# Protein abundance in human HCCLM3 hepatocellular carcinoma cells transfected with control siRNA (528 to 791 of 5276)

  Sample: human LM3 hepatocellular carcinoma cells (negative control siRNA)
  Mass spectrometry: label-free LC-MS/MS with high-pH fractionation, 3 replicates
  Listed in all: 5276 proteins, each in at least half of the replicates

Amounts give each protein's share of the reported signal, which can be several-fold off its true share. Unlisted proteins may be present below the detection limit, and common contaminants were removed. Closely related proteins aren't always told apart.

528. RPL18A – Large ribosomal subunit protein eL20 — 0.035%
529. ARPC4 – Actin-related protein 2/3 complex subunit 4 — 0.035%
530. PPWD1 – Peptidylprolyl isomerase domain and WD repeat-containing protein 1 — 0.035%
531. RTCB – RNA-splicing ligase RtcB homolog — 0.035%
532. PCNA – Proliferating cell nuclear antigen — 0.035%
533. ARCN1 – Coatomer subunit delta — 0.035%
534. CBX3 – Chromobox protein homolog 3 — 0.035%
535. CS – Citrate synthase, mitochondrial — 0.035%
536. NUP210 – Nuclear pore membrane glycoprotein 210 — 0.035%
537. ATP1B3 – Sodium/potassium-transporting ATPase subunit beta-3 — 0.035%
538. GFPT1 – Glutamine--fructose-6-phosphate aminotransferase [isomerizing] 1 — 0.034%
539. LMO7 – LIM domain only protein 7 — 0.034%
540. RPS7 – Small ribosomal subunit protein eS7 — 0.034%
541. NDRG1 – Protein NDRG1 — 0.034%
542. CTSD – Cathepsin D — 0.034%
543. RPL26L1 – Ribosomal protein uL24-like — 0.034%
544. KHDRBS1 – KH domain-containing, RNA-binding, signal transduction-associated protein 1 — 0.034%
545. RPL27A – Large ribosomal subunit protein uL15 — 0.034%
546. ATP6V1B2 – V-type proton ATPase subunit B, brain isoform — 0.034%
547. RPS15A – Small ribosomal subunit protein uS8 — 0.034%
548. CDC5L – Cell division cycle 5-like protein — 0.034%
549. H1-5 – Histone H1.5 — 0.033%
550. PSMB1 – Proteasome subunit beta type-1 — 0.033%
551. CDC42 – Cell division control protein 42 homolog — 0.033%
552. RBM3 – RNA-binding protein 3 — 0.033%
553. PGM1 – Phosphoglucomutase-1 — 0.033%
554. RPL19 – Large ribosomal subunit protein eL19 — 0.033%
555. CCAR2 – Cell cycle and apoptosis regulator protein 2 — 0.033%
556. SF3A1 – Splicing factor 3A subunit 1 — 0.033%
557. RPL24 – Large ribosomal subunit protein eL24 — 0.033%
558. SEC31A – Protein transport protein Sec31A — 0.033%
559. ARF4 – ADP-ribosylation factor 4 — 0.033%
560. DLAT – Dihydrolipoyllysine-residue acetyltransferase component of pyruvate dehydrogenase complex, mitochondrial — 0.033%
561. PSMC2 – 26S proteasome regulatory subunit 7 — 0.033%
562. PON2 – Serum paraoxonase/arylesterase 2 — 0.032%
563. LARS1 – Leucine--tRNA ligase, cytoplasmic — 0.032%
564. ECHS1 – Enoyl-CoA hydratase, mitochondrial — 0.032%
565. ACAA2 – 3-ketoacyl-CoA thiolase, mitochondrial — 0.032%
566. AK1 – Adenylate kinase isoenzyme 1 — 0.032%
567. SMC3 – Structural maintenance of chromosomes protein 3 — 0.032%
568. USP14 – Ubiquitin carboxyl-terminal hydrolase 14 — 0.032%
569. RELA – Transcription factor p65 — 0.032%
570. ATP6V1A – V-type proton ATPase catalytic subunit A — 0.032%
571. IDI1 – Isopentenyl-diphosphate Delta-isomerase 1 — 0.032%
572. YAP1 – Transcriptional coactivator YAP1 — 0.032%
573. RPS24 – Small ribosomal subunit protein eS24 — 0.032%
574. CSNK2A1/CSNK2A3 – Casein kinase II subunit alpha — 0.032%
575. GLS – Glutaminase kidney isoform, mitochondrial — 0.032%
576. MSH2 – DNA mismatch repair protein Msh2 — 0.031%
577. MYL12A/MYL12B – Myosin regulatory light chain 12A — 0.031%
578. ABCF1 – ATP-binding cassette sub-family F member 1 — 0.031%
579. PSMC1 – 26S proteasome regulatory subunit 4 — 0.031%
580. CYB5B – Cytochrome b5 type B — 0.031%
581. AIFM1 – Apoptosis-inducing factor 1, mitochondrial — 0.031%
582. PCMT1 – Protein-L-isoaspartate(D-aspartate) O-methyltransferase — 0.031%
583. GBE1 – 1,4-alpha-glucan-branching enzyme — 0.031%
584. DYNC1I2 – Cytoplasmic dynein 1 intermediate chain 2 — 0.031%
585. LAP3 – Cytosol aminopeptidase — 0.031%
586. NARS1 – Asparagine--tRNA ligase, cytoplasmic — 0.031%
587. PFAS – Phosphoribosylformylglycinamidine synthase — 0.031%
588. FLII – Protein flightless-1 homolog — 0.031%
589. PSMC6 – 26S proteasome regulatory subunit 10B — 0.031%
590. RPS25 – Small ribosomal subunit protein eS25 — 0.031%
591. ALDH9A1 – 4-trimethylaminobutyraldehyde dehydrogenase — 0.031%
592. MAPRE1 – Microtubule-associated protein RP/EB family member 1 — 0.031%
593. RAE1 – mRNA export factor RAE1 — 0.031%
594. FUBP3 – Far upstream element-binding protein 3 — 0.031%
595. GSR – Glutathione reductase, mitochondrial — 0.03%
596. ESYT1 – Extended synaptotagmin-1 — 0.03%
597. PNPT1 – Polyribonucleotide nucleotidyltransferase 1, mitochondrial — 0.03%
598. PHB2 – Prohibitin-2 — 0.03%
599. ZC3HAV1 – Zinc finger CCCH-type antiviral protein 1 — 0.03%
600. PLOD1 – Procollagen-lysine,2-oxoglutarate 5-dioxygenase 1 — 0.03%
601. ARHGDIA – Rho GDP-dissociation inhibitor 1 — 0.03%
602. RPS16 – Small ribosomal subunit protein uS9 — 0.03%
603. CAT – Catalase — 0.03%
604. GSPT1 – Eukaryotic peptide chain release factor GTP-binding subunit ERF3A — 0.03%
605. SUGT1 – Protein SGT1 homolog — 0.03%
606. RPL9 – Large ribosomal subunit protein uL6 — 0.03%
607. TUBB6 – Tubulin beta-6 chain — 0.03%
608. GNB2 – Guanine nucleotide-binding protein G(I)/G(S)/G(T) subunit beta-2 — 0.03%
609. NAMPT – Nicotinamide phosphoribosyltransferase — 0.03%
610. PDCD5 – Programmed cell death protein 5 — 0.03%
611. ITPR3 – Inositol 1,4,5-trisphosphate-gated calcium channel ITPR3 — 0.029%
612. ETFB – Electron transfer flavoprotein subunit beta — 0.029%
613. DUT – Deoxyuridine 5'-triphosphate nucleotidohydrolase, mitochondrial — 0.029%
614. IDH3A – Isocitrate dehydrogenase [NAD] subunit alpha, mitochondrial — 0.029%
615. GNAI2 – Guanine nucleotide-binding protein G(i) subunit alpha-2 — 0.029%
616. EIF3L – Eukaryotic translation initiation factor 3 subunit L — 0.029%
617. GSTO1 – Glutathione S-transferase omega-1 — 0.029%
618. SAMD9 – Sterile alpha motif domain-containing protein 9 — 0.029%
619. MCTS1 – Malignant T-cell-amplified sequence 1 — 0.029%
620. ITPR1 – Inositol 1,4,5-trisphosphate-gated calcium channel ITPR1 — 0.029%
621. CTNNA1 – Catenin alpha-1 — 0.029%
622. GDA – Guanine deaminase — 0.029%
623. HNRNPUL1 – Heterogeneous nuclear ribonucleoprotein U-like protein 1 — 0.029%
624. ATXN2L – Ataxin-2-like protein — 0.029%
625. HDLBP – Vigilin — 0.029%
626. EIF3D – Eukaryotic translation initiation factor 3 subunit D — 0.029%
627. SLC7A5 – Large neutral amino acids transporter small subunit 1 — 0.029%
628. CYC1 – Cytochrome c1, heme protein, mitochondrial — 0.029%
629. ACO1 – Cytoplasmic aconitate hydratase — 0.029%
630. PAIP1 – Polyadenylate-binding protein-interacting protein 1 — 0.029%
631. SFXN1 – Sideroflexin-1 — 0.029%
632. EIF4G2 – Eukaryotic translation initiation factor 4 gamma 2 — 0.029%
633. NUCKS1 – Nuclear ubiquitous casein and cyclin-dependent kinase substrate 1 — 0.028%
634. WARS1 – Tryptophan--tRNA ligase, cytoplasmic — 0.028%
635. PRMT1 – Protein arginine N-methyltransferase 1 — 0.028%
636. ARPC2 – Actin-related protein 2/3 complex subunit 2 — 0.028%
637. PSMA3 – Proteasome subunit alpha type-3 — 0.028%
638. BCAP31 – B-cell receptor-associated protein 31 — 0.028%
639. LONP1 – Lon protease homolog, mitochondrial — 0.028%
640. UBA2 – SUMO-activating enzyme subunit 2 — 0.028%
641. EIF3C/EIF3CL – Eukaryotic translation initiation factor 3 subunit C — 0.028%
642. SRRT – Serrate RNA effector molecule homolog — 0.028%
643. AGPS – Alkyldihydroxyacetonephosphate synthase, peroxisomal — 0.028%
644. NOP2 – 28S rRNA (cytosine(4447)-C(5))-methyltransferase — 0.028%
645. CBR1 – Carbonyl reductase [NADPH] 1 — 0.028%
646. CYB5R3 – NADH-cytochrome b5 reductase 3 — 0.028%
647. HPRT1 – Hypoxanthine-guanine phosphoribosyltransferase — 0.028%
648. PSAP – Prosaposin — 0.028%
649. ANXA3 – Annexin A3 — 0.028%
650. MYO1C – Unconventional myosin-Ic — 0.028%
651. WDR77 – Methylosome protein WDR77 — 0.028%
652. EIF4B – Eukaryotic translation initiation factor 4B — 0.028%
653. DPP3 – Dipeptidyl peptidase 3 — 0.028%
654. ACTL6A – Actin-like protein 6A — 0.027%
655. MKI67 – Proliferation marker protein Ki-67 — 0.027%
656. SNRNP40 – U5 small nuclear ribonucleoprotein 40 kDa protein — 0.027%
657. RPL15 – Large ribosomal subunit protein eL15 — 0.027%
658. ACACA – Acetyl-CoA carboxylase 1 — 0.027%
659. MX1 – Interferon-induced GTP-binding protein Mx1 — 0.027%
660. VASP – Vasodilator-stimulated phosphoprotein — 0.027%
661. DDOST – Dolichyl-diphosphooligosaccharide--protein glycosyltransferase 48 kDa subunit — 0.027%
662. GSTM3 – Glutathione S-transferase Mu 3 — 0.027%
663. RAB11B – Ras-related protein Rab-11B — 0.027%
664. PDCD6 – Programmed cell death protein 6 — 0.027%
665. SNRPA – U1 small nuclear ribonucleoprotein A — 0.027%
666. S100P – Protein S100-P — 0.027%
667. EGFR – Epidermal growth factor receptor — 0.027%
668. RCN3 – Reticulocalbin-3 — 0.027%
669. RPL14 – Large ribosomal subunit protein eL14 — 0.027%
670. ERP29 – Endoplasmic reticulum resident protein 29 — 0.027%
671. PSME2 – Proteasome activator complex subunit 2 — 0.027%
672. APRT – Adenine phosphoribosyltransferase — 0.027%
673. TPT1 – Translationally-controlled tumor protein — 0.027%
674. ACAT1 – Acetyl-CoA acetyltransferase, mitochondrial — 0.027%
675. PSMB3 – Proteasome subunit beta type-3 — 0.027%
676. MAP2K6 – Dual specificity mitogen-activated protein kinase kinase 6 — 0.026%
677. XPNPEP1 – Xaa-Pro aminopeptidase 1 — 0.026%
678. NUP133 – Nuclear pore complex protein Nup133 — 0.026%
679. UGP2 – UTP--glucose-1-phosphate uridylyltransferase — 0.026%
680. TPD52L2 – Tumor protein D54 — 0.026%
681. NAT10 – RNA cytidine acetyltransferase — 0.026%
682. HSPA4L – Heat shock 70 kDa protein 4L — 0.026%
683. EDC4 – Enhancer of mRNA-decapping protein 4 — 0.026%
684. BZW1 – eIF5-mimic protein 2 — 0.026%
685. SAE1 – SUMO-activating enzyme subunit 1 — 0.026%
686. PUF60 – Poly(U)-binding-splicing factor PUF60 — 0.026%
687. RPL21 – Large ribosomal subunit protein eL21 — 0.026%
688. SBDS – Ribosome maturation protein SBDS — 0.026%
689. PSMD13 – 26S proteasome non-ATPase regulatory subunit 13 — 0.026%
690. ANP32E – Acidic leucine-rich nuclear phosphoprotein 32 family member E — 0.026%
691. PSMC4 – 26S proteasome regulatory subunit 6B — 0.026%
692. HSPBP1 – Hsp70-binding protein 1 — 0.026%
693. RAB6A – Ras-related protein Rab-6A — 0.026%
694. PICALM – Phosphatidylinositol-binding clathrin assembly protein — 0.026%
695. DDX18 – ATP-dependent RNA helicase DDX18 — 0.026%
696. ERP44 – Endoplasmic reticulum resident protein 44 — 0.026%
697. RPL10 – Large ribosomal subunit protein uL16 — 0.025%
698. TFG – Protein TFG — 0.025%
699. TBCA – Tubulin-specific chaperone A — 0.025%
700. SSRP1 – FACT complex subunit SSRP1 — 0.025%
701. SKIC8 – Superkiller complex protein 8 — 0.025%
702. TRMT10C – tRNA methyltransferase 10 homolog C — 0.025%
703. SLC25A3 – Solute carrier family 25 member 3 — 0.025%
704. RPL38 – Large ribosomal subunit protein eL38 — 0.025%
705. TM9SF2 – Transmembrane 9 superfamily member 2 — 0.025%
706. EIF2A – Eukaryotic translation initiation factor 2A — 0.025%
707. METAP2 – Methionine aminopeptidase 2 — 0.025%
708. GOLGB1 – Golgin subfamily B member 1 — 0.025%
709. TOP1 – DNA topoisomerase 1 — 0.025%
710. HLA-C – HLA class I histocompatibility antigen, C alpha chain — 0.025%
711. MAGOHB – Protein mago nashi homolog 2 — 0.025%
712. COMT – Catechol O-methyltransferase — 0.025%
713. MT-CO2 – Cytochrome c oxidase subunit 2 — 0.025%
714. NAPA – Alpha-soluble NSF attachment protein — 0.024%
715. DNMT1 – DNA (cytosine-5)-methyltransferase 1 — 0.024%
716. B2M – Beta-2-microglobulin — 0.024%
717. PAFAH1B3 – Platelet-activating factor acetylhydrolase IB subunit alpha1 — 0.024%
718. RPL36 – Large ribosomal subunit protein eL36 — 0.024%
719. CSDE1 – Cold shock domain-containing protein E1 — 0.024%
720. GLUD1/GLUD2 – Glutamate dehydrogenase 1, mitochondrial — 0.024%
721. TWF1 – Twinfilin-1 — 0.024%
722. USP9X – Ubiquitin carboxyl-terminal hydrolase 9X — 0.024%
723. NANS – N-acetylneuraminate-9-phosphate synthase — 0.024%
724. IFIT3 – Interferon-induced protein with tetratricopeptide repeats 3 — 0.024%
725. MGST3 – Glutathione S-transferase 3, mitochondrial — 0.024%
726. SUCLA2 – Succinate--CoA ligase [ADP-forming] subunit beta, mitochondrial — 0.024%
727. CRYZ – Quinone oxidoreductase — 0.024%
728. PLOD3 – Multifunctional procollagen lysine hydroxylase and glycosyltransferase LH3 — 0.024%
729. SEPTIN7 – Septin-7 — 0.024%
730. ATP5PF – ATP synthase peripheral stalk subunit F6, mitochondrial — 0.024%
731. HNRNPAB – Heterogeneous nuclear ribonucleoprotein A/B — 0.024%
732. HARS1 – Histidine--tRNA ligase, cytoplasmic — 0.024%
733. PFDN5 – Prefoldin subunit 5 — 0.024%
734. PRRC2C – Protein PRRC2C — 0.024%
735. NAA15 – N-alpha-acetyltransferase 15, NatA auxiliary subunit — 0.024%
736. PDXDC1 – Pyridoxal-dependent decarboxylase domain-containing protein 1 — 0.024%
737. RPS28 – Small ribosomal subunit protein eS28 — 0.024%
738. STMN1 – Stathmin — 0.024%
739. TNKS1BP1 – 182 kDa tankyrase-1-binding protein — 0.023%
740. BAG2 – BAG family molecular chaperone regulator 2 — 0.023%
741. TUBA4A – Tubulin alpha-4A chain — 0.023%
742. FAF2 – FAS-associated factor 2 — 0.023%
743. RPL35 – Large ribosomal subunit protein uL29 — 0.023%
744. LASP1 – LIM and SH3 domain protein 1 — 0.023%
745. PREP – Prolyl endopeptidase — 0.023%
746. RPL28 – Large ribosomal subunit protein eL28 — 0.023%
747. DDX6 – Probable ATP-dependent RNA helicase DDX6 — 0.023%
748. TRIP6 – Thyroid receptor-interacting protein 6 — 0.023%
749. PPA2 – Inorganic pyrophosphatase 2, mitochondrial — 0.023%
750. RECQL – ATP-dependent DNA helicase Q1 — 0.023%
751. SUPT16H – FACT complex subunit SPT16 — 0.023%
752. PAGE1 – P antigen family member 1 — 0.023%
753. NUP160 – Nuclear pore complex protein Nup160 — 0.023%
754. DARS1 – Aspartate--tRNA ligase, cytoplasmic — 0.023%
755. DLD – Dihydrolipoyl dehydrogenase, mitochondrial — 0.023%
756. UCHL5 – Ubiquitin carboxyl-terminal hydrolase isozyme L5 — 0.023%
757. EIF3H – Eukaryotic translation initiation factor 3 subunit H — 0.022%
758. GCLM – Glutamate--cysteine ligase regulatory subunit — 0.022%
759. EIF2S2 – Eukaryotic translation initiation factor 2 subunit 2 — 0.022%
760. P4HA1 – Prolyl 4-hydroxylase subunit alpha-1 — 0.022%
761. HNRNPUL2 – Heterogeneous nuclear ribonucleoprotein U-like protein 2 — 0.022%
762. RAB2A – Ras-related protein Rab-2A — 0.022%
763. RCC1 – Regulator of chromosome condensation — 0.022%
764. FKBP1A – Peptidyl-prolyl cis-trans isomerase FKBP1A — 0.022%
765. PDLIM7 – PDZ and LIM domain protein 7 — 0.022%
766. TOR1AIP1 – Torsin-1A-interacting protein 1 — 0.022%
767. SRSF2 – Serine/arginine-rich splicing factor 2 — 0.022%
768. COTL1 – Coactosin-like protein — 0.022%
769. MTREX – Exosome RNA helicase MTR4 — 0.022%
770. LGALS3 – Galectin-3 — 0.022%
771. EIF1 – Eukaryotic translation initiation factor 1 — 0.022%
772. RDX – Radixin — 0.022%
773. PSMD6 – 26S proteasome non-ATPase regulatory subunit 6 — 0.022%
774. NQO1 – NAD(P)H dehydrogenase [quinone] 1 — 0.022%
775. DIAPH1 – Protein diaphanous homolog 1 — 0.022%
776. CNOT1 – CCR4-NOT transcription complex subunit 1 — 0.022%
777. DDX46 – Probable ATP-dependent RNA helicase DDX46 — 0.022%
778. GFM1 – Elongation factor G, mitochondrial — 0.022%
779. ASPH – Aspartyl/asparaginyl beta-hydroxylase — 0.022%
780. XPOT – Exportin-T — 0.022%
781. PGP – Glycerol-3-phosphate phosphatase — 0.022%
782. PRPS1 – Ribose-phosphate pyrophosphokinase 1 — 0.022%
783. BAG3 – BAG family molecular chaperone regulator 3 — 0.022%
784. EMD – Emerin — 0.022%
785. PTMS – Parathymosin — 0.022%
786. UPF1 – Regulator of nonsense transcripts 1 — 0.022%
787. PSMD3 – 26S proteasome non-ATPase regulatory subunit 3 — 0.022%
788. L1CAM – Neural cell adhesion molecule L1 — 0.022%
789. LMAN2 – Vesicular integral-membrane protein VIP36 — 0.022%
790. RBM14 – RNA-binding protein 14 — 0.022%
791. USP5 – Ubiquitin carboxyl-terminal hydrolase 5 — 0.022%